# Akkermansia muciniphila Glycosyl hydrolase (Amuc_1120)

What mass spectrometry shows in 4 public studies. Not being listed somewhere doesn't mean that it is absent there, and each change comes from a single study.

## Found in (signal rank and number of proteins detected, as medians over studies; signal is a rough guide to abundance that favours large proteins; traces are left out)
cultured cells: #200 of 1100 (2 studies, 120 to 280)
feces (Mus musculus with Bacteroides caecimuris with Akkermansia muciniphila): #1700 of 3900 (1 study)

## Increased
added Akkermansia muciniphila vs Bacteroides caecimuris alone, in control mice [feces of gnotobiotic mice colonized with Bacteroides caecimuris]: quantified only in wild type, +Akkermansia (n=6)
added Akkermansia muciniphila vs Bacteroides caecimuris alone, in Hsp60-deleted mice [feces of gnotobiotic mice colonized with Bacteroides caecimuris]: quantified only in Hsp60 deletion, +Akkermansia (n=6)

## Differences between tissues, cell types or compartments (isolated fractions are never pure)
extracellular vesicles vs EV-free supernatant [secreted fractions of Akkermansia muciniphila culture medium]: 3.6× lower (n=3)